Title: TG 16:0_18:0_20:1

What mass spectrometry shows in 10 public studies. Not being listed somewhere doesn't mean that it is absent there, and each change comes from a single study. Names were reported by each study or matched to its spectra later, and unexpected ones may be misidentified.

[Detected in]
• basal ganglia (Mus musculus)  2 studies
• cerebellum (Mus musculus)  2 studies
• cerebral cortex (Mus musculus)  2 studies
• hippocampus (Mus musculus)  2 studies
• hypothalamus (Mus musculus)  2 studies
• medulla (Mus musculus)  2 studies
• midbrain (Mus musculus)  2 studies
• olfactory bulb (Mus musculus)  2 studies
• pons (Mus musculus)  2 studies
• thalamus (Mus musculus)  2 studies
• HEK293 cells (Homo sapiens)  1 study
• U2OS cells (Homo sapiens)  1 study
• blood plasma (Homo sapiens)  1 study
• MIA PaCa-2 cells (Homo sapiens)  1 study
• PANC-1 cells (Homo sapiens)  1 study
• adrenal gland (Mus musculus)  1 study
• brain (Mus musculus)  1 study
• ear skin (Mus musculus)  1 study
• eye (Mus musculus)  1 study
• kidney (Mus musculus)  1 study
• skeletal muscle (Mus musculus)  1 study
• small intestine (Mus musculus)  1 study
• testis (Mus musculus)  1 study
• white adipose tissue (Mus musculus)  1 study
• mPDAC1 cells (Mus musculus)  1 study
• pancreatic tumor cancer cells (Mus musculus)  1 study
• pancreatic cancer cells (Mus musculus)  1 study
• perigonadal white adipose tissue (Mus musculus)  1 study

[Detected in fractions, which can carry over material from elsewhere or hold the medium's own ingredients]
• skeletal muscle, mitochondria (Mus musculus)  1 study
• blood plasma, lipoprotein fractions (Mus musculus)  1 study

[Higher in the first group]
• human U2OS osteosarcoma cells expressing Dmr-PERK | dimerizer (8 h) vs untreated | 1.9-fold (n=3)
• human U2OS osteosarcoma cells expressing Dmr-PERK | dimerizer (24 h) vs untreated | 3.4-fold (n=3)

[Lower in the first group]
• KrasG12D; Trp53-null mouse pancreatic ductal adenocarcinoma cells (mPDAC1) cultured in TIFM | lipid-depleted vs lipid-replete serum, in TIFM | 1.7-fold (n=3)
• KrasG12D; Trp53-null mouse pancreatic ductal adenocarcinoma cells (mPDAC1) cultured in TIFM supplemented with 1.149 mM arginine vs KrasG12D; Trp53-null mouse pancreatic ductal adenocarcinoma cells (mPDAC1) cultured in TIFM | arginine supplementation (1.149 mM) vs none, in TIFM with lipid-replete serum | 1.7-fold (n=3)